P05434 (Caltractin) in Chlamydomonas reinhardtii

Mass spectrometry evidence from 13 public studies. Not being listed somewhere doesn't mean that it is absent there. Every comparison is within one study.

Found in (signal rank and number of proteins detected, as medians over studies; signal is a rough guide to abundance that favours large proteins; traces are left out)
- cultured cells: rank 450 of 2600 (11 studies, middle half 310 to 630)

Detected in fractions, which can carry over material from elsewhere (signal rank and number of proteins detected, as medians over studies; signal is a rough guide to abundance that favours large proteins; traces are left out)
- cultured cells, thylakoids: rank 320 of 2200 (1 study)
- cilia: rank 230 of 1100 (1 study)